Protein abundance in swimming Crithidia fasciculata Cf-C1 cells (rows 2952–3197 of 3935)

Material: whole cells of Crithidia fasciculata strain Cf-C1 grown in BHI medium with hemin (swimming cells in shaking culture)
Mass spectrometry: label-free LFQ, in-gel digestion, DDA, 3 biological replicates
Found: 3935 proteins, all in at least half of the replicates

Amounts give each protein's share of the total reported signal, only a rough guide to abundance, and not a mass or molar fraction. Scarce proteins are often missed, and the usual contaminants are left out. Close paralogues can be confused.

| gene | description | amount (ppm) | detected in |
| --- | --- | --- | --- |
| CFAC1_190023100 | hypothetical protein | 9.2 | 2/3 |
| CFAC1_300087500 | hypothetical protein, conserved | 9.2 | 2/3 |
| CFAC1_270058200 | uridine kinase-like protein | 9.2 | 3/3 |
| CFAC1_300096100 | sm-f snRNP core complex protein, putative | 9.2 | 3/3 |
| CFAC1_050021800 | hypothetical protein, conserved | 9.2 | 3/3 |
| CFAC1_250028800 | DEAD box RNA helicase, putative | 9.2 | 3/3 |
| CFAC1_250040700 | mitochondrial ATP-dependent zinc metallopeptidase, putative | 9.2 | 3/3 |
| CFAC1_110028600 | synaptojanin (N-terminal domain), putative | 9.2 | 3/3 |
| CFAC1_150032800 | HAT (Half-A-TPR) repeats, putative | 9.2 | 3/3 |
| CFAC1_300081700 | Inositol polyphosphate kinase, putative | 9.2 | 3/3 |
| CFAC1_290058700 | hypothetical protein, conserved | 9.1 | 3/3 |
| CFAC1_010006800 | FYVE zinc finger containing protein, putative | 9.1 | 3/3 |
| CFAC1_090008500 | NADH-ubiquinone oxidoreductase, mitochondrial, putative | 9.1 | 3/3 |
| CFAC1_260006200 | hypothetical protein, conserved | 9.1 | 3/3 |
| CFAC1_290022700 | guanine nucleotide-binding protein-like protein | 9.1 | 3/3 |
| CFAC1_270059600 | ubiquinol-cytochrome-c reductase-like protein | 9 | 3/3 |
| CFAC1_260053200 | hypothetical protein, conserved | 9 | 3/3 |
| CFAC1_120007000 | DEAD/DEAH box helicase/Helicase conserved C-terminal domain containing protein, putative | 9 | 3/3 |
| CFAC1_060010500 | TLD domain protein, conserved | 8.9 | 3/3 |
| CFAC1_030008700 | hypothetical protein, conserved | 8.9 | 3/3 |
| CFAC1_170013500 | U3 snoRNA-associated protein UTP11, putative | 8.9 | 3/3 |
| CFAC1_180016600 | cyclophilin 15, putative | 8.9 | 3/3 |
| CFAC1_050025500 | ubiquinone biosynthesis protein-like protein, putative | 8.9 | 3/3 |
| CFAC1_230041000 | ATP-binding cassette protein subfamily A, member 10, putative | 8.9 | 3/3 |
| CFAC1_190031900 | Domain of unknown function (DUF4200), putative | 8.9 | 3/3 |
| CFAC1_100007700 | hypothetical protein, conserved | 8.9 | 2/3 |
| CFAC1_180016500 | unspecified product | 8.9 | 3/3 |
| CFAC1_130024700 | hypothetical protein, conserved | 8.8 | 3/3 |
| CFAC1_190012000 | ATP-dependent RNA helicase-like protein, putative | 8.8 | 3/3 |
| CFAC1_240006000 | coproporphyrinogen III oxidase | 8.8 | 3/3 |
| CFAC1_140027500 | hypothetical protein, conserved | 8.8 | 3/3 |
| CFAC1_290010800 | Leucine Rich repeat, putative | 8.8 | 3/3 |
| CFAC1_240013800 | prefoldin 5-like protein | 8.8 | 3/3 |
| CFAC1_190021500 | long chain polyunsaturated fatty acid elongation enzyme-like protein | 8.8 | 3/3 |
| CFAC1_190012500 | hypothetical protein, conserved | 8.8 | 2/3 |
| CFAC1_180008300 | unspecified product | 8.8 | 3/3 |
| CFAC1_270008600 | hypothetical protein, conserved | 8.8 | 3/3 |
| CFAC1_140022700 | cholinephosphate cytidylyltransferase A, putative | 8.8 | 3/3 |
| CFAC1_180013400 | hypothetical protein, conserved | 8.7 | 3/3 |
| CFAC1_300025600 | Qa-SNARE protein | 8.7 | 3/3 |
| CFAC1_010005900 | Mitochondrial ribosomal death-associated protein 3, putative | 8.7 | 2/3 |
| CFAC1_250051600 | hypothetical protein, conserved | 8.7 | 3/3 |
| CFAC1_060021000 | serine/threonine-protein kinase, putative | 8.7 | 3/3 |
| CFAC1_020020700 | ATPase, putative | 8.7 | 3/3 |
| CFAC1_220007200 | n-terminal acetyltransferase complex ard1 subunit homolog, putative | 8.7 | 3/3 |
| CFAC1_120024900 | EMG1/NEP1 methyltransferase, putative | 8.7 | 3/3 |
| CFAC1_240035700 | hypothetical protein, conserved | 8.6 | 3/3 |
| CFAC1_250038200 | hypothetical protein, conserved | 8.6 | 3/3 |
| CFAC1_300020100 | hypothetical protein, conserved | 8.6 | 2/3 |
| CFAC1_260018500 | mitotic cyclin, putative | 8.6 | 3/3 |
| CFAC1_210044000 | hypothetical protein, conserved | 8.6 | 3/3 |
| CFAC1_110020100 | hypothetical protein, conserved | 8.6 | 3/3 |
| CFAC1_230019900 | DNA polymerase delta catalytic subunit, putative | 8.6 | 3/3 |
| CFAC1_190008500 | hypothetical protein, conserved | 8.6 | 3/3 |
| CFAC1_100018000 | hypothetical protein, conserved | 8.6 | 3/3 |
| CFAC1_300069300 | hypothetical protein, conserved | 8.5 | 3/3 |
| CFAC1_260060900 | thiosulfate sulfurtransferase, mitochondrial, putative | 8.5 | 3/3 |
| CFAC1_130024900 | NIMA-related kinase, putative | 8.5 | 3/3 |
| CFAC1_050006200 | monothiol glutaredoxin, putative | 8.5 | 2/3 |
| CFAC1_260020400 | Mitochondrial carrier protein, putative | 8.5 | 3/3 |
| CFAC1_260052400 | hypothetical protein, conserved | 8.5 | 3/3 |
| CFAC1_250032700 | dynein light chain, putative | 8.5 | 3/3 |
| CFAC1_170031200 | N-acyl-L-amino acid amidohydrolase, putative | 8.5 | 3/3 |
| CFAC1_280079600 | RNA editing comple protein MP63 | 8.5 | 3/3 |
| CFAC1_190032900 | Acetyltransferase (GNAT) family, putative | 8.5 | 3/3 |
| CFAC1_220031600 | ras-related protein RAB5B, putative | 8.5 | 3/3 |
| CFAC1_070006600 | hypothetical protein, conserved | 8.5 | 3/3 |
| CFAC1_280065500 | mkiaa0324 protein-like protein | 8.5 | 2/3 |
| CFAC1_060008100 | hypothetical protein, conserved | 8.4 | 3/3 |
| CFAC1_300010800 | hypothetical protein, conserved | 8.4 | 3/3 |
| CFAC1_280060100 | hypothetical protein, conserved | 8.4 | 3/3 |
| CFAC1_240031800 | Nup53/35/40-type RNA recognition motif containing protein, putative | 8.4 | 3/3 |
| CFAC1_250012600 | ubiquitin-like protein, putative | 8.4 | 2/3 |
| CFAC1_300045100 | hypothetical protein, conserved | 8.4 | 3/3 |
| CFAC1_050026500 | hypothetical protein, conserved | 8.4 | 3/3 |
| CFAC1_060022200 | Eukaryotic translation initiation factor 4 gamma type 1, putative | 8.4 | 3/3 |
| CFAC1_180016000 | transcription elongation factor 1 homolog | 8.4 | 3/3 |
| CFAC1_170022000 | Kinesin motor domain containing protein, putative | 8.4 | 3/3 |
| CFAC1_250050400 | Phosphorylated CTD interacting factor 1 WW domain containing protein, putative | 8.4 | 3/3 |
| CFAC1_230021400 | hypothetical protein, conserved | 8.4 | 3/3 |
| CFAC1_210006700 | Phosducin, putative | 8.4 | 3/3 |
| CFAC1_220038200 | actin-like protein, putative | 8.4 | 3/3 |
| CFAC1_260022000 | mitogen-activated protein kinase, putative | 8.4 | 3/3 |
| CFAC1_270064200 | Maf1 regulator, putative | 8.4 | 3/3 |
| CFAC1_300039700 | hypothetical protein, conserved | 8.4 | 3/3 |
| CFAC1_300078900 | hypothetical protein, conserved | 8.3 | 3/3 |
| CFAC1_110006000 | hypothetical protein, conserved | 8.3 | 3/3 |
| CFAC1_040006800 | WD-repeat containing protein | 8.3 | 3/3 |
| CFAC1_020014700 | Vta1 like, putative | 8.3 | 3/3 |
| CFAC1_140012200 | serine carboxypeptidase (CBP1), putative | 8.3 | 3/3 |
| CFAC1_090015000 | hypothetical protein, conserved | 8.3 | 3/3 |
| CFAC1_270069000 | hypothetical protein, conserved | 8.3 | 3/3 |
| CFAC1_220012100 | Kringle domain/Chitobiase/beta-hexosaminidase C-terminal domain containing protein, putative | 8.3 | 3/3 |
| CFAC1_130005300 | ATP-binding cassette protein subfamily H, member 1, putative | 8.3 | 3/3 |
| CFAC1_300089400 | calmodulin-like protein | 8.2 | 3/3 |
| CFAC1_170020200 | hypothetical protein, conserved | 8.2 | 3/3 |
| CFAC1_280017700 | hypothetical protein, conserved | 8.2 | 3/3 |
| CFAC1_290014600 | hypothetical protein, conserved | 8.2 | 3/3 |
| CFAC1_280027100 | elongation factor 1-gamma, putative | 8.2 | 3/3 |
| CFAC1_230031500 | Tubulin cofactor C domain-containing protein 1, putative | 8.2 | 3/3 |
| CFAC1_230026900 | hypothetical protein, conserved | 8.2 | 3/3 |
| CFAC1_250049700 | hypothetical protein, conserved | 8.2 | 3/3 |
| CFAC1_050017900 | translation-associated element 2, putative | 8.2 | 3/3 |
| CFAC1_270017000 | hypothetical protein, conserved | 8.2 | 3/3 |
| CFAC1_140023000 | hypothetical protein, conserved | 8.2 | 3/3 |
| CFAC1_190009800 | hypothetical protein, conserved | 8.1 | 3/3 |
| CFAC1_250024200 | N-terminal region of Chorein, a TM vesicle-mediated sorter, putative | 8.1 | 2/3 |
| CFAC1_130028600 | BolA-like protein, putative | 8.1 | 3/3 |
| CFAC1_050016300 | hypothetical protein, conserved | 8.1 | 3/3 |
| CFAC1_290059000 | hypothetical protein, conserved | 8.1 | 3/3 |
| CFAC1_120016800 | protein kinase, putative | 8.1 | 2/3 |
| CFAC1_030021800 | tRNA nucleotidyltransferase, putative | 8.1 | 3/3 |
| CFAC1_010017600 | Acetyltransferase (GNAT) family, putative | 8.1 | 2/3 |
| CFAC1_230052900 | Protein kinase domain containing protein, putative | 8.1 | 2/3 |
| CFAC1_240007000 | mRNA cap methyltransferase-like protein | 8.1 | 3/3 |
| CFAC1_210035000 | Eukaryotic protein of unknown function (DUF846), putative | 8.1 | 3/3 |
| CFAC1_300085100 | acyl transferase-like protein, putative | 8 | 3/3 |
| CFAC1_030020100 | COPI associated protein, putative | 8 | 3/3 |
| CFAC1_260019900 | hypothetical protein, conserved | 8 | 3/3 |
| CFAC1_250050100 | hypothetical protein, conserved | 8 | 2/3 |
| CFAC1_070014000 | hypothetical protein, conserved | 8 | 2/3 |
| CFAC1_290068800 | ribosomal protein L14, putative | 8 | 3/3 |
| CFAC1_180030900 | Thioredoxin, putative | 8 | 3/3 |
| CFAC1_130026500 | hypothetical protein, conserved | 8 | 3/3 |
| CFAC1_200018700 | hypothetical protein, conserved | 8 | 3/3 |
| CFAC1_290026600 | CDP-DAG synthase, putative | 8 | 3/3 |
| CFAC1_100023200 | UBX domain-containing protein | 8 | 2/3 |
| CFAC1_300098500 | MCAK-like kinesin, putative | 7.9 | 3/3 |
| CFAC1_180017900 | hypothetical protein, conserved | 7.9 | 3/3 |
| CFAC1_270030400 | ATP-binding cassette protein subfamily C, member 1, putative | 7.9 | 3/3 |
| CFAC1_040020400 | small GTP-binding protein Rab7, putative | 7.9 | 3/3 |
| CFAC1_090017600 | hypothetical protein, conserved | 7.9 | 3/3 |
| CFAC1_010006700 | Plus-3 domain/Zinc finger, C3HC4 type (RING finger) containing protein, putative | 7.9 | 3/3 |
| CFAC1_180016400 | AATF protein, putative | 7.9 | 3/3 |
| CFAC1_200032200 | 35-cyclic nucleotide phosphodiesterase, putative | 7.9 | 3/3 |
| CFAC1_260052000 | superoxide dismutase, putative | 7.9 | 3/3 |
| CFAC1_050026200 | DNA J-binding protein, putative | 7.8 | 3/3 |
| CFAC1_220038700 | hypothetical protein, conserved | 7.8 | 3/3 |
| CFAC1_300013900 | hypothetical protein, conserved | 7.8 | 3/3 |
| CFAC1_160016400 | glycerate kinase, putative | 7.8 | 3/3 |
| CFAC1_240024400 | exosome complex exonuclease RRP45 homolog, putative | 7.8 | 3/3 |
| CFAC1_180005700 | Uroporphyrinogen-III synthase HemD, putative | 7.8 | 3/3 |
| CFAC1_270045500 | hypothetical protein, conserved | 7.8 | 3/3 |
| CFAC1_010006500 | hypothetical protein, conserved | 7.7 | 3/3 |
| CFAC1_270059700 | TerD domain containing protein, putative | 7.7 | 3/3 |
| CFAC1_270007000 | O-sialoglycoprotein endopeptidase, putative | 7.7 | 3/3 |
| CFAC1_290044800 | hypothetical protein, conserved | 7.7 | 3/3 |
| CFAC1_140027600 | Zinc finger, C3HC4 type (RING finger) containing protein, putative | 7.7 | 3/3 |
| CFAC1_010014600 | hypothetical protein, conserved | 7.7 | 3/3 |
| CFAC1_120019200 | hypothetical protein, conserved | 7.7 | 3/3 |
| CFAC1_170016500 | hypothetical protein, conserved | 7.7 | 2/3 |
| CFAC1_100015700 | hypothetical protein, conserved | 7.7 | 3/3 |
| CFAC1_250017300 | Cytoplasmic dynein 2 heavy chain (DYNC2H1), putative | 7.7 | 2/3 |
| CFAC1_050015100 | cleavage and polyadenylation specificity factor 30 kDa subunit, putative | 7.7 | 3/3 |
| CFAC1_290029400 | Nucleolar protein 12 (25kDa), putative | 7.7 | 3/3 |
| CFAC1_260032200 | ubiquitin hydrolase, putative | 7.7 | 3/3 |
| CFAC1_230034600 | Domain of unknown function (DUF543), putative | 7.6 | 3/3 |
| CFAC1_260014000 | SNF2 family N-terminal domain/Ring finger domain/Helicase conserved C-terminal domain containing protein, putative | 7.6 | 3/3 |
| CFAC1_260040200 | splicing factor 3a, putative | 7.6 | 3/3 |
| CFAC1_140017300 | hypothetical protein, conserved | 7.6 | 3/3 |
| CFAC1_020006500 | paraflagellar rod component par4, putative | 7.6 | 3/3 |
| CFAC1_230048400 | RNA processing factor 1, putative | 7.6 | 2/3 |
| CFAC1_300041500 | R3H domain containing protein, putative | 7.6 | 3/3 |
| CFAC1_280024300 | iron-sulfur cluster assembly protein, putative | 7.6 | 2/3 |
| CFAC1_290056900 | gpi transamidase component, putative | 7.6 | 3/3 |
| CFAC1_230036800 | hypothetical protein, conserved | 7.6 | 3/3 |
| CFAC1_050011900 | hypothetical protein, conserved | 7.6 | 3/3 |
| CFAC1_200006700 | adaptor complex protein (AP) 3 delta subunit 1, putative | 7.5 | 3/3 |
| CFAC1_100019500 | hypothetical protein, conserved | 7.5 | 3/3 |
| CFAC1_300089200 | nucleoside diphosphate kinase, putative | 7.5 | 3/3 |
| CFAC1_010009900 | hypothetical protein, conserved | 7.5 | 3/3 |
| CFAC1_280014800 | BRE1 E3 ubiquitin ligase, putative | 7.5 | 3/3 |
| CFAC1_180028900 | G-patch domain containing protein, putative | 7.5 | 3/3 |
| CFAC1_200023000 | XPC-binding domain/UBA/TS-N domain containing protein, putative | 7.5 | 2/3 |
| CFAC1_300086000 | Fusaric acid resistance protein-like, putative | 7.5 | 3/3 |
| CFAC1_290024500 | hypothetical protein, conserved | 7.5 | 3/3 |
| CFAC1_210006600 | hypothetical protein, conserved | 7.5 | 3/3 |
| CFAC1_240012000 | Rab-GTPase-TBC domain containing protein, putative | 7.5 | 3/3 |
| CFAC1_280023000 | Thioredoxin, putative | 7.4 | 2/3 |
| CFAC1_260019300 | Yip1 domain containing protein, putative | 7.4 | 3/3 |
| CFAC1_090018700 | hydrolase-like protein | 7.4 | 2/3 |
| CFAC1_260032500 | Zinc finger, C3HC4 type (RING finger) containing protein, putative | 7.4 | 3/3 |
| CFAC1_040006300 | NADH pyrophosphatase zinc ribbon domain/NUDIX domain containing protein, putative | 7.4 | 3/3 |
| CFAC1_080016100 | topoisomerase-related function protein-like protein | 7.4 | 3/3 |
| CFAC1_040022400 | Protein of unknown function (DUF1861), putative | 7.4 | 3/3 |
| CFAC1_260024800 | ribosome biogenesis regulatory protein (RRS1), putative | 7.4 | 3/3 |
| CFAC1_260048100 | hypothetical protein, conserved | 7.3 | 3/3 |
| CFAC1_220038000 | glycosyltransferase family-like protein | 7.3 | 3/3 |
| CFAC1_090009900 | protein kinase, putative | 7.3 | 2/3 |
| CFAC1_230040200 | vesicular transport protein (CDC48 homologue), putative | 7.3 | 3/3 |
| CFAC1_250052500 | ML protein | 7.3 | 2/3 |
| CFAC1_020016100 | zinc-finger of a C2HC-type, putative | 7.3 | 3/3 |
| CFAC1_090021400 | hypothetical protein, conserved | 7.3 | 3/3 |
| CFAC1_160030600 | hypothetical protein, conserved | 7.3 | 3/3 |
| CFAC1_220026200 | hypothetical protein, conserved | 7.3 | 3/3 |
| CFAC1_290024300 | hypothetical protein, conserved | 7.3 | 3/3 |
| CFAC1_300086100 | unspecified product | 7.3 | 3/3 |
| CFAC1_150007700 | hypothetical protein | 7.3 | 3/3 |
| CFAC1_300016200 | hypothetical protein, conserved | 7.2 | 3/3 |
| CFAC1_090020800 | Tetratricopeptide repeat, putative | 7.2 | 3/3 |
| CFAC1_110019600 | Ribosomal protein L16p/L10e, putative | 7.2 | 3/3 |
| CFAC1_280046500 | DNA-directed RNA polymerase I subunit, putative | 7.2 | 3/3 |
| CFAC1_280041200 | hypothetical protein, conserved | 7.2 | 3/3 |
| CFAC1_150028400 | Cytoplasmic dynein 2 heavy chain (DYNC2H1), putative | 7.2 | 2/3 |
| CFAC1_120005950 | hypothetical protein, conserved | 7.2 | 3/3 |
| CFAC1_250030200 | TLD, putative | 7.2 | 3/3 |
| CFAC1_030020600 | Transcriptional repressor TCF25, putative | 7.2 | 3/3 |
| CFAC1_280071500 | hypothetical protein, conserved | 7.2 | 3/3 |
| CFAC1_300062000 | ubiquitin hydrolase, putative | 7.2 | 3/3 |
| CFAC1_240046400 | hypothetical protein, conserved | 7.2 | 3/3 |
| CFAC1_290039000 | hypothetical protein, conserved | 7.2 | 3/3 |
| CFAC1_010009800 | pumillio protein 4, putative | 7.2 | 3/3 |
| CFAC1_260050500 | replication factor C, subunit 2, putative | 7.2 | 3/3 |
| CFAC1_250050600 | tubulin folding cofactor D, putative | 7.1 | 3/3 |
| CFAC1_300050900 | 3-hydroxyisobutyryl-coenzyme a hydrolase-like protein | 7.1 | 3/3 |
| CFAC1_220041300 | Thiamin pyrophosphokinase, vitamin B1 binding domain containing protein, putative | 7.1 | 3/3 |
| CFAC1_150011600 | hypothetical protein, conserved | 7.1 | 3/3 |
| CFAC1_230020800 | cysteine desulfhydrase | 7.1 | 3/3 |
| CFAC1_300028400 | sulfate transporter-like protein | 7.1 | 3/3 |
| CFAC1_300054200 | hypothetical protein, conserved | 7.1 | 3/3 |
| CFAC1_260026000 | hypothetical protein | 7.1 | 3/3 |
| CFAC1_300018500 | carbohydrate kinase, thermoresistant glucokinase family, putative | 7.1 | 3/3 |
| CFAC1_260059500 | WD domain, G-beta repeat, putative | 7.1 | 2/3 |
| CFAC1_150031700 | hypothetical protein, conserved | 7 | 3/3 |
| CFAC1_080008800 | Cytokine-induced anti-apoptosis inhibitor 1, Fe-S biogenesis, putative | 7 | 3/3 |
| CFAC1_120018100 | hypothetical protein, conserved | 7 | 3/3 |
| CFAC1_180010700 | Ribosomal RNA-processing protein 8, putative | 7 | 3/3 |
| CFAC1_040014200 | hypothetical protein, conserved | 7 | 2/3 |
| CFAC1_230050200 | flap endonuclease-1 (FEN-1), putative | 7 | 3/3 |
| CFAC1_170008200 | mitogen-activated protein kinase 9, putative | 7 | 3/3 |
| CFAC1_250007900 | mRNA capping methyltransferase, putative | 6.9 | 3/3 |
| CFAC1_260056700 | Tumour suppressor, Mitostatin, putative | 6.9 | 3/3 |
| CFAC1_290065400 | LicD family, putative | 6.9 | 3/3 |
| CFAC1_180008500 | deoxyhypusine synthase, putative | 6.9 | 3/3 |
| CFAC1_230052300 | DEAD-box helicase-like protein | 6.9 | 3/3 |
| CFAC1_300006200 | hypothetical protein, conserved | 6.9 | 3/3 |
| CFAC1_210039200 | PWWP domain/TFIIS helical bundle-like domain containing protein, putative | 6.9 | 3/3 |
| CFAC1_190033900 | RNA recognition motif containing protein, putative | 6.9 | 2/3 |
| CFAC1_260053300 | FUN14 family, putative | 6.9 | 3/3 |
| CFAC1_270033300 | diphthine synthase-like protein | 6.9 | 2/3 |
| CFAC1_090010500 | Probable N6-adenine methyltransferase, putative | 6.9 | 3/3 |
| CFAC1_300036300 | 2,3-bisphosphoglycerate-independent phosphoglycerate mutase-like | 6.9 | 3/3 |
| CFAC1_160013800 | Soluble NSF attachment protein, SNAP, putative | 6.8 | 3/3 |
| CFAC1_190018900 | hypothetical protein, conserved | 6.8 | 3/3 |
| CFAC1_070007300 | CDP-alcohol phosphatidyltransferase, putative | 6.8 | 3/3 |
| CFAC1_180019500 | hypothetical protein, conserved | 6.8 | 2/3 |